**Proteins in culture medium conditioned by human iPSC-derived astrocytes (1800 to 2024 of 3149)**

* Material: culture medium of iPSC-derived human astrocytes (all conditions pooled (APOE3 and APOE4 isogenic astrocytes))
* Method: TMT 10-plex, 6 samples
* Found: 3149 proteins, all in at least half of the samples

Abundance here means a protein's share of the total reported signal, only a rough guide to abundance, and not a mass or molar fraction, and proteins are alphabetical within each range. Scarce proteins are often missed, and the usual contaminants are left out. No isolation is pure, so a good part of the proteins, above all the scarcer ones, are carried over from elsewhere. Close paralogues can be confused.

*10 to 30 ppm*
* ABCE1 (ATP-binding cassette sub-family E member 1)	known location: cytoplasm and mitochondrion
* ABHD10 (Palmitoyl-protein thioesterase ABHD10, mitochondrial)	known location: mitochondrion
* ABI1 (Abl interactor 1)	known location: cytoplasm and nucleus
* ACTR10 (Actin-related protein 10)	known location: cytoplasm and cytoskeleton
* ACTR1A (Alpha-centractin)	known location: cytoplasm and cytoskeleton
* ADAMTS14 (A disintegrin and metalloproteinase with thrombospondin motifs 14)	known location: secreted and extracellular space
* ADNP (Activity-dependent neuroprotector homeobox protein)	known location: nucleus and chromosome
* ADPRS (ADP-ribosylhydrolase ARH3)	known location: nucleus and cytoplasm
* AGFG1 (Arf-GAP domain and FG repeat-containing protein 1)	known location: nucleus and cytoplasmic vesicle
* AHSA1 (Activator of 90 kDa heat shock protein ATPase homolog 1)	known location: cytoplasm and cytosol
* AIMP2 (Aminoacyl tRNA synthase complex-interacting multifunctional protein 2)	known location: cytoplasm and cytosol
* ANAPC5 (Anaphase-promoting complex subunit 5)	known location: nucleus and cytoplasm
* ANXA5 (Annexin A5)
* AP1G1 (AP-1 complex subunit gamma-1)	known location: Golgi and cytoplasmic vesicle
* APEH (Acylamino-acid-releasing enzyme)	known location: cytoplasm
* ARFGAP2 (ADP-ribosylation factor GTPase-activating protein 2)	known location: cytoplasm and Golgi
* ARHGAP17 (Rho GTPase-activating protein 17)	known location: membrane and cytoplasm
* ARSB (Arylsulfatase B)	known location: lysosome and cell surface
* ARSD (Arylsulfatase D)	known location: lysosome
* ASMTL (Probable bifunctional dTTP/UTP pyrophosphatase/methyltransferase protein)
* ASPH (Aspartyl/asparaginyl beta-hydroxylase)	known location: endoplasmic reticulum and sarcoplasmic reticulum membrane
* ASRGL1 (Isoaspartyl peptidase/L-asparaginase)	known location: cytoplasm
* B3GNT2 (N-acetyllactosaminide beta-1,3-N-acetylglucosaminyltransferase 2)	known location: Golgi
* B3GNT5 (Lactosylceramide 1,3-N-acetyl-beta-D-glucosaminyltransferase)	known location: Golgi
* BAIAP2 (BAR/IMD domain-containing adapter protein 2)	known location: cytoplasm and membrane
* BAZ1A (Bromodomain adjacent to zinc finger domain protein 1A)	known location: nucleus
* BCAM (Basal cell adhesion molecule)	known location: cell membrane
* BCCIP (BRCA2 and CDKN1A-interacting protein)	known location: nucleus and cytoplasm
* BORCS5 (BLOC-1-related complex subunit 5)	known location: lysosome
* BTF3 (Transcription factor BTF3)	known location: cytoplasm and nucleus
* BUB3 (Mitotic checkpoint protein BUB3)	known location: nucleus and chromosome
* BZW2 (eIF5-mimic protein 1)	known location: cytoplasm
* C15orf40 (UPF0235 protein C15orf40)
* CAB39 (Calcium-binding protein 39)	known location: cytoplasm
* CARD16 (Caspase recruitment domain-containing protein 16)
* CBX1 (Chromobox protein homolog 1)	known location: nucleus
* CDC42BPB (Serine/threonine-protein kinase MRCK beta)	known location: cytoplasm and cell membrane
* CDCP1 (CUB domain-containing protein 1)	known location: cell membrane and secreted
* CDH20 (Cadherin-20)	known location: cell membrane
* CEP170 (Centrosomal protein of 170 kDa)	known location: cytoplasm and cytoskeleton
* CFH (Complement factor H)	known location: secreted
* CHST12 (Carbohydrate sulfotransferase 12)	known location: Golgi
* CHST7 (Carbohydrate sulfotransferase 7)	known location: Golgi
* CISD1 (CDGSH iron-sulfur domain-containing protein 1)	known location: mitochondrion
* CMBL (Carboxymethylenebutenolidase homolog)	known location: cytoplasm and cytosol
* CNBP (CCHC-type zinc finger nucleic acid binding protein)	known location: nucleus and cytoplasm
* CNPY2 (Protein canopy homolog 2)	known location: endoplasmic reticulum
* COA6 (Cytochrome c oxidase assembly factor 6 homolog)	known location: mitochondrion
* COL26A1 (Collagen alpha-1(XXVI) chain)	known location: secreted and extracellular space
* COX7A2 (Cytochrome c oxidase subunit 7A2, mitochondrial)	known location: mitochondrion
* CPQ (Carboxypeptidase Q)	known location: endoplasmic reticulum and Golgi
* CTBP1 (C-terminal-binding protein 1)	known location: cytoplasm and nucleus
* CTPS1 (CTP synthase 1)	known location: cytoplasm and cytosol
* CTSC (Dipeptidyl peptidase 1)	known location: lysosome
* CUL3 (Cullin-3)	known location: nucleus and Golgi
* DCTN3 (Dynactin subunit 3)	known location: cytoplasm and cytoskeleton
* DDR1 (Epithelial discoidin domain-containing receptor 1)	known location: cell membrane and secreted
* DDRGK1 (DDRGK domain-containing protein 1)	known location: endoplasmic reticulum
* DDX46 (Probable ATP-dependent RNA helicase DDX46)	known location: nucleus and cajal body
* DERA (Deoxyribose-phosphate aldolase)	known location: cytoplasm and cytoplasmic granule
* DHX15 (ATP-dependent RNA helicase DHX15)	known location: nucleus and nucleolus
* DIP2B (Disco-interacting protein 2 homolog B)	known location: cell projection and dendrite
* DIPK1A (Divergent protein kinase domain 1A)	known location: endoplasmic reticulum
* DIPK2A (Divergent protein kinase domain 2A)	known location: cytoplasmic vesicle and copi-coated vesicle
* DKC1 (H/ACA ribonucleoprotein complex subunit DKC1)	known location: nucleus and nucleolus
* DNAJB1 (DnaJ homolog subfamily B member 1)	known location: cytoplasm and nucleus
* DNMT1 (DNA (cytosine-5)-methyltransferase 1)	known location: nucleus
* DOCK5 (Dedicator of cytokinesis protein 5)	known location: cytoplasm and cell membrane
* DPY30 (Protein dpy-30 homolog)	known location: nucleus and Golgi
* DSP (Desmoplakin)	known location: cell junction and desmosome
* EFNB3 (Ephrin-B3)	known location: membrane
* EHBP1 (EH domain-binding protein 1)	known location: cytoplasm and membrane
* EIF3D (Eukaryotic translation initiation factor 3 subunit D)	known location: cytoplasm
* EIF4G2 (Eukaryotic translation initiation factor 4 gamma 2)
* EIF4H (Eukaryotic translation initiation factor 4H)	known location: cytoplasm and perinuclear region
* EML4 (Echinoderm microtubule-associated protein-like 4)	known location: cytoplasm and cytoskeleton
* ENDOD1 (Endonuclease domain-containing 1 protein)	known location: secreted
* EPHX1 (Epoxide hydrolase 1)	known location: microsome membrane and endoplasmic reticulum
* EXTL3 (Exostosin-like 3)	known location: endoplasmic reticulum and Golgi
* FAHD2A/FAHD2B (Oxaloacetate tautomerase FAHD2A, mitochondrial)	known location: mitochondrion
* FAM114A1 (Protein NOXP20)	known location: cytoplasm
* FARS2 (Phenylalanine--tRNA ligase, mitochondrial)	known location: mitochondrion
* FGFBP3 (Fibroblast growth factor-binding protein 3)	known location: secreted
* FLOT1 (Flotillin-1)	known location: cell membrane and endosome
* FREM1 (FRAS1-related extracellular matrix protein 1)	known location: secreted and extracellular space
* FXR1 (RNA-binding protein FXR1)	known location: cytoplasm and cytoplasmic ribonucleoprotein granule
* GALNT1 (Polypeptide N-acetylgalactosaminyltransferase 1)	known location: Golgi and secreted
* GALNT6 (Polypeptide N-acetylgalactosaminyltransferase 6)	known location: Golgi
* GAPVD1 (GTPase-activating protein and VPS9 domain-containing protein 1)	known location: membrane and endosome
* GATD1 (Glutamine amidotransferase-like class 1 domain-containing protein 1)	known location: secreted and early endosome
* GFUS (GDP-L-fucose synthase)
* GLRX5 (Glutaredoxin-related protein 5, mitochondrial)	known location: mitochondrion
* GMPS (GMP synthase [glutamine-hydrolyzing])	known location: cytoplasm and cytosol
* GNG12 (Guanine nucleotide-binding protein G(I)/G(S)/G(O) subunit gamma-12)	known location: cell membrane
* GOLGA4 (Golgin subfamily A member 4)	known location: cytoplasm and Golgi
* GOLIM4 (Golgi integral membrane protein 4)	known location: Golgi and endosome membrane
* HAGH (Hydroxyacylglutathione hydrolase, mitochondrial)	known location: mitochondrion and cytoplasm
* HDGFL2 (Hepatoma-derived growth factor-related protein 2)	known location: nucleus and cytoplasm
* HMGCL (Hydroxymethylglutaryl-CoA lyase, mitochondrial)	known location: mitochondrion and peroxisome
* HOOK3 (Protein Hook homolog 3)	known location: cytoplasm and cytoskeleton
* HS6ST2 (Heparan-sulfate 6-O-sulfotransferase 2)	known location: membrane
* IFI16 (Gamma-interferon-inducible protein 16)	known location: nucleus and cytoplasm
* INA (Alpha-internexin)
* JAM2 (Junctional adhesion molecule B)	known location: cell membrane and cell junction
* KIF5C (Kinesin heavy chain isoform 5C)	known location: cytoplasm and cytoskeleton
* KIRREL1 (Kin of IRRE-like protein 1)	known location: cell membrane
* KPNA3 (Importin subunit alpha-4)	known location: cytoplasm and nucleus
* LARP1 (La-related protein 1)	known location: cytoplasm and cytoplasmic granule
* LEMD2 (LEM domain-containing protein 2)	known location: nucleus and cytoplasm
* LRRC15 (Leucine-rich repeat-containing protein 15)	known location: cell membrane
* LRRC40 (Leucine-rich repeat-containing protein 40)
* LSM1 (U6 snRNA-associated Sm-like protein LSm1)	known location: cytoplasm and p-body
* M6PR (Cation-dependent mannose-6-phosphate receptor)	known location: lysosome
* MAN1B1 (Endoplasmic reticulum mannosyl-oligosaccharide 1,2-alpha-mannosidase)	known location: endoplasmic reticulum
* MAP7D1 (MAP7 domain-containing protein 1)	known location: cytoplasm and cytoskeleton
* MCAM (Cell surface glycoprotein MUC18)	known location: membrane
* MCM6 (DNA replication licensing factor MCM6)	known location: nucleus and chromosome
* MGAT1 (Alpha-1,3-mannosyl-glycoprotein 2-beta-N-acetylglucosaminyltransferase)	known location: Golgi and cytoplasm
* MICAL3 ([F-actin]-monooxygenase MICAL3)	known location: cytoplasm and cell cortex
* MMP7 (Matrilysin)	known location: secreted and extracellular space
* MOB4 (MOB-like protein phocein)	known location: cytoplasm and perinuclear region
* MPRIP (Myosin phosphatase Rho-interacting protein)	known location: cytoplasm and cytoskeleton
* MTCH1 (Mitochondrial carrier homolog 1)	known location: mitochondrion
* MTR (Methionine synthase)	known location: cytoplasm
* MTREX (Exosome RNA helicase MTR4)	known location: nucleus and nucleoplasm
* MVD (Diphosphomevalonate decarboxylase)	known location: cytoplasm
* NCBP1 (Nuclear cap-binding protein subunit 1)	known location: nucleus and cytoplasm
* NDRG3 (Protein NDRG3)
* NDUFV2 (NADH dehydrogenase [ubiquinone] flavoprotein 2, mitochondrial)	known location: mitochondrion
* NECTIN2 (Nectin-2)	known location: cell membrane
* NMB (Neuromedin-B)	known location: secreted and cell projection
* NOL9 (Polynucleotide 5'-hydroxyl-kinase NOL9)	known location: nucleus and nucleolus
* NPLOC4 (Nuclear protein localization protein 4 homolog)	known location: cytoplasm and cytosol
* NQO2 (Ribosyldihydronicotinamide dehydrogenase [quinone])	known location: cytoplasm
* NTNG1 (Netrin-G1)	known location: cell membrane
* NUDCD1 (NudC domain-containing protein 1)	known location: cytoplasm and nucleus
* NUP214 (Nuclear pore complex protein Nup214)	known location: nucleus and nuclear pore complex
* NUP93 (Nuclear pore complex protein Nup93)	known location: nucleus and nuclear pore complex
* NXF1 (Nuclear RNA export factor 1)	known location: nucleus and nucleoplasm
* OCRL (Inositol polyphosphate 5-phosphatase OCRL)	known location: cytoplasmic vesicle and phagosome membrane
* OPTN (Optineurin)	known location: cytoplasm and perinuclear region
* PACSIN2 (Protein kinase C and casein kinase substrate in neurons protein 2)	known location: cytoplasm and cytoskeleton
* PANK4 (4'-phosphopantetheine phosphatase)	known location: cytoplasm
* PCDH17 (Protocadherin-17)	known location: cell membrane
* PCDHGC5 (Protocadherin gamma-C5)	known location: cell membrane
* PDE1C (Dual specificity calcium/calmodulin-dependent 3',5'-cyclic nucleotide phosphodiesterase 1C)	known location: lysosome
* PDGFA (Platelet-derived growth factor subunit A)	known location: secreted
* PEF1 (Peflin)	known location: cytoplasm and endoplasmic reticulum
* PHYHIPL (Phytanoyl-CoA hydroxylase-interacting protein-like)
* PITRM1 (Presequence protease, mitochondrial)	known location: mitochondrion
* PLA2G15 (Lysosomal phospholipase A and acyltransferase)	known location: lysosome and secreted
* PLCB3 (1-phosphatidylinositol 4,5-bisphosphate phosphodiesterase beta-3)	known location: cytoplasm and membrane
* PMPCB (Mitochondrial-processing peptidase subunit beta)	known location: mitochondrion
* POLR2D (DNA-directed RNA polymerase II subunit RPB4)	known location: nucleus
* PRDX4 (Peroxiredoxin-4)	known location: cytoplasm and endoplasmic reticulum
* PSMA3 (Proteasome subunit alpha type-3)	known location: cytoplasm and nucleus
* PSMB3 (Proteasome subunit beta type-3)	known location: cytoplasm and nucleus
* PSMD8 (26S proteasome non-ATPase regulatory subunit 8)
* PTK2 (Focal adhesion kinase 1)	known location: cell junction and focal adhesion
* PTMA (Prothymosin alpha)	known location: nucleus
* PTPRS (Receptor-type tyrosine-protein phosphatase S)	known location: cell membrane and cell projection
* QPRT (Nicotinate-nucleotide pyrophosphorylase [carboxylating])
* RAB21 (Ras-related protein Rab-21)	known location: endoplasmic reticulum and Golgi
* RAB4A (Ras-related protein Rab-4A)	known location: membrane and cytoplasm
* RANBP2 (E3 SUMO-protein ligase RanBP2)	known location: nucleus and nuclear pore complex
* RANBP3 (Ran-binding protein 3)	known location: cytoplasm and nucleus
* RDH14 (Retinol dehydrogenase 14)
* RPL3 (Large ribosomal subunit protein uL3)	known location: nucleus and nucleolus
* RPL5 (Large ribosomal subunit protein uL18)	known location: cytoplasm and nucleus
* RPL7 (Large ribosomal subunit protein uL30)	known location: cytoplasm
* RPS18 (Small ribosomal subunit protein uS13)	known location: cytoplasm
* RUFY3 (Protein RUFY3)	known location: cytoplasm and endomembrane system
* S100B (Protein S100-B)	known location: cytoplasm and nucleus
* SCAMP1 (Secretory carrier-associated membrane protein 1)	known location: Golgi and recycling endosome membrane
* SCRN3 (Secernin-3)
* SDSL (Serine dehydratase-like)
* SEC24A (Protein transport protein Sec24A)	known location: cytoplasmic vesicle and copii-coated vesicle membrane
* SEMA5A (Semaphorin-5A)	known location: membrane
* SF3A3 (Splicing factor 3A subunit 3)	known location: nucleus
* SIRT2 (NAD-dependent protein deacetylase sirtuin-2)	known location: nucleus and cytoplasm
* SKIC8 (Superkiller complex protein 8)	known location: nucleus and cytoplasm
* SMAP1 (Stromal membrane-associated protein 1)	known location: cell membrane
* SMARCE1 (SWI/SNF-related matrix-associated actin-dependent regulator of chromatin subfamily E member 1)	known location: nucleus
* SNCG (Gamma-synuclein)	known location: cytoplasm and perinuclear region
* SNRNP200 (U5 small nuclear ribonucleoprotein 200 kDa helicase)	known location: nucleus
* SNRNP70 (U1 small nuclear ribonucleoprotein 70 kDa)	known location: nucleus and nucleoplasm
* SNX2 (Sorting nexin-2)	known location: early endosome membrane and cell projection
* SPEG (Striated muscle preferentially expressed protein kinase)	known location: nucleus
* SPON2 (Spondin-2)	known location: secreted and extracellular space
* SPR (Sepiapterin reductase)	known location: cytoplasm
* SPRING1 (SREBP regulating gene protein)	known location: Golgi
* SPTBN2 (Spectrin beta chain, non-erythrocytic 2)	known location: cytoplasm and cytoskeleton
* SRRM2 (Serine/arginine repetitive matrix protein 2)	known location: nucleus
* SRSF3 (Serine/arginine-rich splicing factor 3)	known location: nucleus and cytoplasm
* SRSF9 (Serine/arginine-rich splicing factor 9)	known location: nucleus
* STIM1 (Stromal interaction molecule 1)	known location: cell membrane and endoplasmic reticulum
* SULF1 (Extracellular sulfatase Sulf-1)	known location: endoplasmic reticulum and Golgi
* SYNJ1 (Synaptojanin-1)	known location: cytoplasm and perinuclear region
* TFRC (Transferrin receptor protein 1)	known location: cell membrane and melanosome
* TICAM2/TMED7 (TIR domain-containing adapter molecule 2)	known location: cytoplasm and Golgi
* TIMM44 (Mitochondrial import inner membrane translocase subunit TIM44)	known location: mitochondrion
* TJP1 (Tight junction protein 1)	known location: cell membrane and cell junction
* TMEM43 (Transmembrane protein 43)	known location: endoplasmic reticulum and nucleus
* TOLLIP (Toll-interacting protein)	known location: cytoplasm and endosome
* TOM1 (Target of Myb1 membrane trafficking protein)	known location: cytoplasm and endosome membrane
* TOM1L1 (TOM1-like protein 1)	known location: Golgi and endosome membrane
* TRA2B (Transformer-2 protein homolog beta)	known location: nucleus
* TRNT1 (CCA tRNA nucleotidyltransferase 1, mitochondrial)	known location: mitochondrion and cytoplasm
* TSC22D3 (TSC22 domain family protein 3)	known location: cytoplasm and nucleus
* TUFM (Elongation factor Tu, mitochondrial)	known location: mitochondrion
* U2AF1 (Splicing factor U2AF 35 kDa subunit)	known location: nucleus
* UBE2J1 (Ubiquitin-conjugating enzyme E2 J1)	known location: endoplasmic reticulum
* UBE2L6 (Ubiquitin/ISG15-conjugating enzyme E2 L6)
* UBXN1 (UBX domain-containing protein 1)	known location: cytoplasm
* UBXN4 (UBX domain-containing protein 4)	known location: endoplasmic reticulum and nucleus
* URI1 (Unconventional prefoldin RPB5 interactor 1)	known location: nucleus and cytoplasm
* UROD (Uroporphyrinogen decarboxylase)	known location: cytoplasm and cytosol
* VPS28 (Vacuolar protein sorting-associated protein 28 homolog)	known location: cell membrane and late endosome membrane
* VTA1 (Vacuolar protein sorting-associated protein VTA1 homolog)	known location: cytoplasm and endosome membrane
* WDFY1 (WD repeat and FYVE domain-containing protein 1)	known location: early endosome
* WNK1 (Serine/threonine-protein kinase WNK1)	known location: cytoplasm and nucleus
* WWP1 (NEDD4-like E3 ubiquitin-protein ligase WWP1)	known location: cytoplasm and cell membrane
* XRN2 (5'-3' exoribonuclease 2)	known location: nucleus and nucleolus
* ZC3H14 (Zinc finger CCCH domain-containing protein 14)	known location: nucleus and cytoplasm
* ZMPSTE24 (CAAX prenyl protease 1 homolog)	known location: endoplasmic reticulum and nucleus